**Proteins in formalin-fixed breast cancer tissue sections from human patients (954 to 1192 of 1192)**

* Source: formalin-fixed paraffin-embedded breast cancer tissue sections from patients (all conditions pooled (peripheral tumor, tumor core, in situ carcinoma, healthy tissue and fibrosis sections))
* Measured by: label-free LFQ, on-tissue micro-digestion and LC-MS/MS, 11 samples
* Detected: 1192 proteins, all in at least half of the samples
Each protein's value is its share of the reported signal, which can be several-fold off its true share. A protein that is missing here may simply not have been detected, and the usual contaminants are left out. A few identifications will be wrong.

Poly(U)-binding-splicing factor PUF60 (PUF60): 44 ppm, seen in 9 of 11; Ubiquilin-4 (UBQLN4/UBQLN1): 44 ppm, seen in 9 of 11; Glutathione S-transferase LANCL1 (LANCL1): 44 ppm, seen in 9 of 11; Mitochondrial antiviral-signaling protein (MAVS): 44 ppm, seen in 9 of 11; Pyrroline-5-carboxylate reductase 1, mitochondrial (PYCR1): 44 ppm, seen in 8 of 11; Biliverdin reductase A (BLVRA): 44 ppm, seen in 9 of 11; Guanine nucleotide-binding protein G(I)/G(S)/G(T) subunit beta-1 (GNB1): 44 ppm, seen in 7 of 11; Acetyl-CoA acetyltransferase, mitochondrial (ACAT1): 44 ppm, seen in 9 of 11; START domain-containing protein 10 (STARD10): 44 ppm, seen in 7 of 11; Coiled-coil domain-containing protein 124 (CCDC124): 44 ppm, seen in 6 of 11; Ras-related protein Rab-6A (RAB6A): 43 ppm, seen in 8 of 11; 26S proteasome regulatory subunit 4 (PSMC1): 43 ppm, seen in 9 of 11; Nucleolar and coiled-body phosphoprotein 1 (NOLC1): 43 ppm, seen in 6 of 11; Ras-related protein Rab-21 (RAB21): 43 ppm, seen in 9 of 11; Sideroflexin-1 (SFXN1): 43 ppm, seen in 8 of 11; Isoleucine--tRNA ligase, cytoplasmic (IARS1): 43 ppm, seen in 9 of 11; Cytochrome b5 (CYB5A): 42 ppm, seen in 7 of 11; Endothelial differentiation-related factor 1 (EDF1): 42 ppm, seen in 6 of 11; FACT complex subunit SSRP1 (SSRP1): 42 ppm, seen in 9 of 11; Serine/threonine-protein phosphatase PP1-beta catalytic subunit (PPP1CB): 41 ppm, seen in 7 of 11; Isoleucine--tRNA ligase, mitochondrial (IARS2): 41 ppm, seen in 9 of 11; Methyl-CpG-binding protein 2 (MECP2): 41 ppm, seen in 6 of 11; DNA damage-binding protein 1 (DDB1): 41 ppm, seen in 6 of 11; Cleavage and polyadenylation specificity factor subunit 5 (NUDT21): 41 ppm, seen in 8 of 11; Protein Niban 1 (NIBAN1): 41 ppm, seen in 7 of 11; Endophilin-A2 (SH3GL1): 41 ppm, seen in 8 of 11; Ornithine aminotransferase, mitochondrial (OAT): 41 ppm, seen in 8 of 11; Importin-7 (IPO7): 41 ppm, seen in 8 of 11.
Myosin regulatory light polypeptide 9 (MYL9): 41 ppm, seen in 7 of 11; Collagen alpha-6(VI) chain (COL6A6): 41 ppm, seen in 6 of 11; Flotillin-1 (FLOT1): 41 ppm, seen in 8 of 11; Phosphomannomutase 2 (PMM2): 40 ppm, seen in 8 of 11; Creatine kinase U-type, mitochondrial (CKMT1A): 40 ppm, seen in 6 of 11; Delta-1-pyrroline-5-carboxylate synthase (ALDH18A1): 40 ppm, seen in 6 of 11; Cold shock domain-containing protein E1 (CSDE1): 40 ppm, seen in 8 of 11; HLA class II histocompatibility antigen gamma chain (CD74): 40 ppm, seen in 10 of 11; Aldehyde dehydrogenase X, mitochondrial (ALDH1B1): 40 ppm, seen in 10 of 11; Splicing factor U2AF 35 kDa subunit (U2AF1): 40 ppm, seen in 6 of 11; Persulfide dioxygenase ETHE1, mitochondrial (ETHE1): 40 ppm; LIM domain and actin-binding protein 1 (LIMA1): 40 ppm, seen in 7 of 11; Pre-B-cell leukemia transcription factor-interacting protein 1 (PBXIP1): 39 ppm, seen in 8 of 11; Sulfide:quinone oxidoreductase, mitochondrial (SQOR): 39 ppm, seen in 8 of 11; Coronin-7 (CORO7): 39 ppm, seen in 8 of 11; Leukotriene A-4 hydrolase (LTA4H): 39 ppm, seen in 7 of 11; Transportin-1 (TNPO1/TNPO2): 39 ppm, seen in 6 of 11; Fructose-bisphosphate aldolase C (ALDOC): 38 ppm, seen in 6 of 11; Tubulin--tyrosine ligase-like protein 12 (TTLL12): 38 ppm, seen in 8 of 11; Alpha-soluble NSF attachment protein (NAPA): 38 ppm, seen in 7 of 11; ADP-ribosylation factor 4 (ARF4): 38 ppm, seen in 6 of 11; Serine/threonine-protein phosphatase PP1-alpha catalytic subunit (PPP1CA): 38 ppm, seen in 9 of 11; GTP:AMP phosphotransferase AK3, mitochondrial (AK3): 38 ppm, seen in 10 of 11; Replication protein A 70 kDa DNA-binding subunit (RPA1): 38 ppm, seen in 6 of 11; ADP-ribosylation factor GTPase-activating protein 2 (ARFGAP2): 38 ppm; Ladinin-1 (LAD1): 38 ppm, seen in 6 of 11; Tyrosine-protein kinase CSK (CSK): 38 ppm, seen in 9 of 11; Alpha-centractin (ACTR1A): 38 ppm, seen in 6 of 11.
Small COPII coat GTPase SAR1A (SAR1A): 38 ppm, seen in 7 of 11; Heat shock-related 70 kDa protein 2 (HSPA2): 38 ppm, seen in 7 of 11; UMP-CMP kinase (CMPK1): 38 ppm, seen in 7 of 11; Extracellular matrix protein 1 (ECM1): 37 ppm, seen in 6 of 11; Thiosulfate sulfurtransferase (TST): 37 ppm, seen in 6 of 11; Sorting nexin-3 (SNX3): 37 ppm, seen in 8 of 11; Inorganic pyrophosphatase 2, mitochondrial (PPA2): 37 ppm, seen in 7 of 11; Neutral amino acid transporter B(0) (SLC1A5): 37 ppm, seen in 6 of 11; Heterogeneous nuclear ribonucleoprotein D-like (HNRNPDL): 37 ppm, seen in 7 of 11; Pyruvate carboxylase, mitochondrial (PC): 37 ppm, seen in 7 of 11; Bifunctional 3'-phosphoadenosine 5'-phosphosulfate synthase 1 (PAPSS1): 37 ppm, seen in 9 of 11; Acylamino-acid-releasing enzyme (APEH): 37 ppm, seen in 8 of 11; ATP synthase peripheral stalk subunit b, mitochondrial (ATP5PB): 37 ppm, seen in 7 of 11; NADH dehydrogenase [ubiquinone] iron-sulfur protein 3, mitochondrial (NDUFS3): 37 ppm, seen in 9 of 11; Protein SON (SON): 37 ppm, seen in 10 of 11; Glyoxylate reductase/hydroxypyruvate reductase (GRHPR): 36 ppm, seen in 7 of 11; Core histone macro-H2A.2 (MACROH2A2): 36 ppm, seen in 7 of 11; DNA topoisomerase 1 (TOP1): 36 ppm, seen in 9 of 11; Selenoprotein H (SELENOH): 36 ppm, seen in 8 of 11; Proliferating cell nuclear antigen (PCNA): 36 ppm, seen in 6 of 11; Dehydrogenase/reductase SDR family member 7 (DHRS7): 35 ppm, seen in 6 of 11; Apoptosis-associated speck-like protein containing a CARD (PYCARD): 35 ppm, seen in 7 of 11; Lysosome-associated membrane glycoprotein 2 (LAMP2): 35 ppm, seen in 6 of 11; Mitotic checkpoint protein BUB3 (BUB3): 35 ppm, seen in 9 of 11; Amino acid transporter heavy chain SLC3A2 (SLC3A2): 35 ppm, seen in 10 of 11; Carbonyl reductase [NADPH] 3 (CBR3): 35 ppm, seen in 7 of 11; Serine/threonine-protein phosphatase PGAM5, mitochondrial (PGAM5): 35 ppm, seen in 9 of 11; Sorting nexin-1 (SNX1): 35 ppm, seen in 10 of 11.
Interferon regulatory factor 2-binding protein 2 (IRF2BP2): 35 ppm, seen in 7 of 11; AP-2 complex subunit alpha-1 (AP2A1/AP2A2): 35 ppm, seen in 6 of 11; Transcription elongation factor A protein-like 3 (TCEAL3/TCEAL5/TCEAL6): 35 ppm, seen in 7 of 11; Immunity-related GTPase family Q protein (IRGQ): 34 ppm, seen in 8 of 11; Coatomer subunit epsilon (COPE): 33 ppm, seen in 7 of 11; Heme-binding protein 2 (HEBP2): 33 ppm, seen in 8 of 11; Membrane-bound acylglycerophosphatidylinositol O-acyltransferase MBOAT7 (MBOAT7): 33 ppm, seen in 6 of 11; Electron transfer flavoprotein subunit beta (ETFB): 33 ppm, seen in 6 of 11; Vacuolar protein sorting-associated protein 4B (VPS4B): 33 ppm, seen in 10 of 11; Sepiapterin reductase (SPR): 33 ppm, seen in 9 of 11; Small nuclear ribonucleoprotein E (SNRPE): 33 ppm, seen in 7 of 11; Vacuolar protein sorting-associated protein 35 (VPS35): 33 ppm, seen in 7 of 11; Integrin alpha-M (ITGAM): 33 ppm, seen in 7 of 11; Melanoma-associated antigen D2 (MAGED2): 33 ppm, seen in 6 of 11; Gamma-glutamylcyclotransferase (GGCT): 33 ppm, seen in 6 of 11; Cytochrome c oxidase subunit 5A, mitochondrial (COX5A): 33 ppm, seen in 7 of 11; Ataxin-2-like protein (ATXN2L): 33 ppm, seen in 6 of 11; 28S rRNA (cytosine(4447)-C(5))-methyltransferase (NOP2): 32 ppm, seen in 9 of 11; Splicing factor U2AF 65 kDa subunit (U2AF2): 32 ppm, seen in 8 of 11; Programmed cell death protein 6 (PDCD6): 32 ppm, seen in 6 of 11; Low molecular weight phosphotyrosine protein phosphatase (ACP1): 32 ppm, seen in 9 of 11; Protein phosphatase 1G (PPM1G): 32 ppm, seen in 7 of 11; Methylthioribose-1-phosphate isomerase (MRI1): 32 ppm, seen in 6 of 11; Cytochrome c1, heme protein, mitochondrial (CYC1): 32 ppm, seen in 7 of 11; Glycogen phosphorylase, liver form (PYGL): 31 ppm, seen in 6 of 11; Periplakin (PPL): 31 ppm, seen in 6 of 11; Uncharacterized protein C11orf98 (C11orf98): 31 ppm, seen in 7 of 11; m7GpppX diphosphatase (DCPS): 31 ppm, seen in 7 of 11.
Protein PAXX (PAXX): 31 ppm, seen in 6 of 11; E3 ubiquitin/ISG15 ligase TRIM25 (TRIM25): 31 ppm, seen in 7 of 11; BAG family molecular chaperone regulator 3 (BAG3): 31 ppm, seen in 8 of 11; CD166 antigen (ALCAM): 30 ppm, seen in 6 of 11; Importin-9 (IPO9): 30 ppm, seen in 8 of 11; Band 4.1-like protein 3 (EPB41L3): 30 ppm, seen in 7 of 11; Early endosome antigen 1 (EEA1): 30 ppm, seen in 6 of 11; Syntaxin-binding protein 2 (STXBP2): 30 ppm, seen in 8 of 11; Echinoderm microtubule-associated protein-like 2 (EML2): 30 ppm, seen in 8 of 11; Small nuclear ribonucleoprotein Sm D3 (SNRPD3): 30 ppm, seen in 7 of 11; Programmed cell death protein 5 (PDCD5): 30 ppm, seen in 7 of 11; Flap endonuclease 1 (FEN1): 30 ppm, seen in 7 of 11; Protein Niban 2 (NIBAN2): 29 ppm, seen in 7 of 11; Aspartyl aminopeptidase (DNPEP): 29 ppm, seen in 7 of 11; Arfaptin-1 (ARFIP1): 29 ppm, seen in 8 of 11; NEDD8-conjugating enzyme Ubc12 (UBE2M): 29 ppm, seen in 7 of 11; Acidic leucine-rich nuclear phosphoprotein 32 family member E (ANP32E): 28 ppm, seen in 6 of 11; Dynamin-1-like protein (DNM1L): 28 ppm, seen in 8 of 11; Signal transducer and activator of transcription 3 (STAT3): 28 ppm, seen in 7 of 11; Complement component C6 (C6): 28 ppm, seen in 6 of 11; Sulfhydryl oxidase 1 (QSOX1): 28 ppm, seen in 6 of 11; Coiled-coil-helix-coiled-coil-helix domain-containing protein 2 (CHCHD2/CHCHD2P9): 28 ppm, seen in 7 of 11; Immunoglobulin superfamily containing leucine-rich repeat protein (ISLR): 28 ppm, seen in 7 of 11; Serine/threonine-protein phosphatase 2A catalytic subunit alpha isoform (PPP2CA/PPP2CB): 28 ppm, seen in 7 of 11; Insulin-like growth factor-binding protein complex acid labile subunit (IGFALS): 28 ppm, seen in 6 of 11; Basigin (BSG): 27 ppm, seen in 6 of 11; Cleavage stimulation factor subunit 2 (CSTF2/CSTF2T): 27 ppm, seen in 7 of 11; Methionine adenosyltransferase 2 subunit beta (MAT2B): 27 ppm, seen in 7 of 11.
Very-long-chain (3R)-3-hydroxyacyl-CoA dehydratase 3 (HACD3): 27 ppm, seen in 7 of 11; Ras-related protein Rab-3D (RAB3D): 27 ppm, seen in 6 of 11; Methylcrotonoyl-CoA carboxylase beta chain, mitochondrial (MCCC2): 27 ppm, seen in 8 of 11; Lon protease homolog, mitochondrial (LONP1): 27 ppm, seen in 6 of 11; Y-box-binding protein 3 (YBX3): 26 ppm, seen in 6 of 11; E3 UFM1-protein ligase 1 (UFL1): 26 ppm, seen in 7 of 11; Transcription elongation factor A protein 1 (TCEA1): 26 ppm, seen in 7 of 11; Unconventional myosin-XVIIIa (MYO18A): 26 ppm, seen in 9 of 11; Double-stranded RNA-binding protein Staufen homolog 1 (STAU1): 26 ppm, seen in 8 of 11; Sodium/potassium-transporting ATPase subunit beta-1 (ATP1B1): 26 ppm, seen in 8 of 11; Aminopeptidase B (RNPEP): 26 ppm, seen in 6 of 11; Prostacyclin synthase (PTGIS): 25 ppm, seen in 6 of 11; BUB3-interacting and GLEBS motif-containing protein ZNF207 (ZNF207): 25 ppm, seen in 6 of 11; Procollagen galactosyltransferase 1 (COLGALT1): 25 ppm, seen in 6 of 11; Probable rRNA-processing protein EBP2 (EBNA1BP2): 25 ppm, seen in 8 of 11; 26S proteasome non-ATPase regulatory subunit 9 (PSMD9): 25 ppm, seen in 6 of 11; Glutathione reductase, mitochondrial (GSR): 25 ppm, seen in 7 of 11; DDRGK domain-containing protein 1 (DDRGK1): 25 ppm, seen in 7 of 11; NAD(P) transhydrogenase, mitochondrial (NNT): 25 ppm, seen in 7 of 11; Mitochondrial adenyl nucleotide antiporter SLC25A24 (SLC25A24): 25 ppm, seen in 7 of 11; Protein-arginine deiminase type-2 (PADI2): 25 ppm, seen in 6 of 11; Glia maturation factor beta (GMFB): 25 ppm, seen in 6 of 11; Destrin (DSTN): 24 ppm, seen in 7 of 11; Synemin (SYNM): 24 ppm; Sorbin and SH3 domain-containing protein 2 (SORBS2): 24 ppm, seen in 7 of 11; Echinoderm microtubule-associated protein-like 4 (EML4): 24 ppm, seen in 6 of 11; Apoptosis regulator BAX (BAX): 24 ppm, seen in 8 of 11; LIM and cysteine-rich domains protein 1 (LMCD1): 24 ppm, seen in 7 of 11.
ATP-dependent RNA helicase DDX42 (DDX42): 24 ppm, seen in 8 of 11; Phosphatidylinositol-binding clathrin assembly protein (PICALM): 24 ppm, seen in 7 of 11; Aldehyde dehydrogenase family 3 member A2 (ALDH3A2): 24 ppm, seen in 7 of 11; Transport and Golgi organization protein 1 homolog (MIA3): 24 ppm, seen in 7 of 11; Delta-1-pyrroline-5-carboxylate dehydrogenase, mitochondrial (ALDH4A1): 24 ppm, seen in 7 of 11; Choline-phosphate cytidylyltransferase A (PCYT1A/PCYT1B): 24 ppm, seen in 6 of 11; Adenylosuccinate lyase (ADSL): 23 ppm, seen in 6 of 11; Myosin light chain kinase, smooth muscle (MYLK): 23 ppm, seen in 6 of 11; Triokinase/FMN cyclase (TKFC): 23 ppm, seen in 7 of 11; Protein transport protein Sec61 subunit beta (SEC61B): 22 ppm, seen in 7 of 11; 116 kDa U5 small nuclear ribonucleoprotein component (EFTUD2): 22 ppm, seen in 6 of 11; Protein flightless-1 homolog (FLII): 22 ppm, seen in 6 of 11; Sideroflexin-3 (SFXN3): 22 ppm, seen in 8 of 11; Hypoxanthine-guanine phosphoribosyltransferase (HPRT1): 22 ppm, seen in 7 of 11; Interferon-induced, double-stranded RNA-activated protein kinase (EIF2AK2): 22 ppm, seen in 6 of 11; Argininosuccinate synthase (ASS1): 22 ppm, seen in 6 of 11; 3-hydroxyisobutyrate dehydrogenase, mitochondrial (HIBADH): 21 ppm, seen in 6 of 11; Insulin-like growth factor-binding protein 5 (IGFBP5): 21 ppm, seen in 6 of 11; Serine/arginine-rich splicing factor 5 (SRSF5): 21 ppm, seen in 8 of 11; Olfactomedin-like protein 1 (OLFML1): 21 ppm, seen in 6 of 11; Cancer-related nucleoside-triphosphatase (NTPCR): 21 ppm, seen in 8 of 11; Endophilin-B1 (SH3GLB1): 21 ppm, seen in 6 of 11; Protein PRRC2C (PRRC2C): 21 ppm, seen in 6 of 11; EMILIN-2 (EMILIN2): 21 ppm, seen in 6 of 11; Nuclear protein localization protein 4 homolog (NPLOC4): 21 ppm, seen in 6 of 11; ATP synthase F(1) complex subunit gamma, mitochondrial (ATP5F1C): 21 ppm, seen in 7 of 11; Vesicular integral-membrane protein VIP36 (LMAN2): 20 ppm, seen in 7 of 11; Transferrin receptor protein 1 (TFRC): 20 ppm, seen in 6 of 11.
RNA-binding protein RO60 (RO60): 20 ppm, seen in 7 of 11; U4/U6.U5 tri-snRNP-associated protein 1 (SART1): 20 ppm, seen in 7 of 11; Farnesyl pyrophosphate synthase (FDPS): 20 ppm, seen in 6 of 11; Prolyl endopeptidase (PREP): 20 ppm, seen in 7 of 11; DNA replication licensing factor MCM6 (MCM6): 19 ppm, seen in 6 of 11; Trifunctional purine biosynthetic protein adenosine-3 (GART): 19 ppm, seen in 7 of 11; Cytochrome b-c1 complex subunit 7 (UQCRB): 18 ppm, seen in 6 of 11; Serine/threonine-protein phosphatase 2A 55 kDa regulatory subunit B alpha isoform (PPP2R2A): 18 ppm, seen in 6 of 11; Mitochondrial import receptor subunit TOM70 (TOMM70): 18 ppm, seen in 6 of 11; Cell division cycle and apoptosis regulator protein 1 (CCAR1): 17 ppm, seen in 6 of 11; Phenylalanine--tRNA ligase beta subunit (FARSB): 17 ppm, seen in 9 of 11; Endophilin-B2 (SH3GLB2): 17 ppm, seen in 6 of 11; Activity-dependent neuroprotector homeobox protein (ADNP): 17 ppm, seen in 6 of 11; Inactive tyrosine-protein kinase 7 (PTK7): 17 ppm, seen in 6 of 11; Muscleblind-like protein 1 (MBNL1): 17 ppm, seen in 6 of 11; Cartilage oligomeric matrix protein (COMP): 17 ppm, seen in 7 of 11; Dynein light chain roadblock-type 1 (DYNLRB1/DYNLRB2): 17 ppm, seen in 6 of 11; V-type proton ATPase subunit d 1 (ATP6V0D1): 17 ppm, seen in 8 of 11; Polymerase delta-interacting protein 3 (POLDIP3): 16 ppm, seen in 6 of 11; RNA-binding protein 12 (RBM12): 16 ppm, seen in 6 of 11; Ubiquitin carboxyl-terminal hydrolase isozyme L5 (UCHL5): 16 ppm, seen in 7 of 11; Golgi reassembly-stacking protein 2 (GORASP2): 16 ppm, seen in 6 of 11; 1,4-alpha-glucan-branching enzyme (GBE1): 16 ppm, seen in 6 of 11; Guanine nucleotide-binding protein G(s) subunit alpha isoforms XLas (GNAS): 16 ppm, seen in 7 of 11; Golgi membrane protein 1 (GOLM1): 16 ppm, seen in 6 of 11; Calcium/calmodulin-dependent protein kinase type II subunit delta (CAMK2D): 15 ppm, seen in 6 of 11; Actin-binding protein WASF2 (WASF2): 15 ppm, seen in 6 of 11; Eukaryotic translation initiation factor 4 gamma 2 (EIF4G2): 15 ppm, seen in 7 of 11.
SWI/SNF-related matrix-associated actin-dependent regulator of chromatin subfamily A member 4 (SMARCA4): 15 ppm, seen in 8 of 11; Transcription elongation regulator 1 (TCERG1): 14 ppm, seen in 6 of 11; C-type mannose receptor 2 (MRC2): 14 ppm, seen in 6 of 11; Multifunctional procollagen lysine hydroxylase and glycosyltransferase LH3 (PLOD3): 14 ppm, seen in 7 of 11; Beta-glucuronidase (GUSB): 13 ppm, seen in 6 of 11; Heat shock protein 75 kDa, mitochondrial (TRAP1): 13 ppm, seen in 6 of 11; Protein NDRG2 (NDRG2): 13 ppm, seen in 6 of 11; Glycogen debranching enzyme (AGL): 12 ppm, seen in 10 of 11; Delta-aminolevulinic acid dehydratase (ALAD): 12 ppm, seen in 6 of 11; 26S proteasome non-ATPase regulatory subunit 1 (PSMD1): 12 ppm, seen in 7 of 11; DNA mismatch repair protein Msh2 (MSH2): 11 ppm, seen in 6 of 11; DNA topoisomerase 2-beta (TOP2B): 11 ppm, seen in 6 of 11; Spermidine synthase (SRM): 9 ppm, seen in 7 of 11; Ubiquitin-like-conjugating enzyme ATG3 (ATG3): 8.3 ppm, seen in 6 of 11; Protein unc-45 homolog A (UNC45A): 5.7 ppm, seen in 6 of 11.